== Ixodes ricinus A0A0K8RB95, putative acetyl-coa hydrolase ==

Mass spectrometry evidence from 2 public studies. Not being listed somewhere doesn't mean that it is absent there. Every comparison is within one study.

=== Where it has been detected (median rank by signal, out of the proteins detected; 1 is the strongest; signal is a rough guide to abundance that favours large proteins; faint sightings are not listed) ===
  midgut | #230 of 930 (2 studies, 100 to 350)

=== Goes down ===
  1 day of feeding vs unfed [midgut of adult female Ixodes ricinus ticks]: 2.9× (n=3)
  3 days of feeding vs unfed [midgut of adult female Ixodes ricinus ticks]: 52× (n=3)
  5 days of feeding vs unfed [midgut of adult female Ixodes ricinus ticks]: 25× (n=3)
  11 days after detachment vs unfed [midgut of adult female Ixodes ricinus ticks]: 20× (n=3)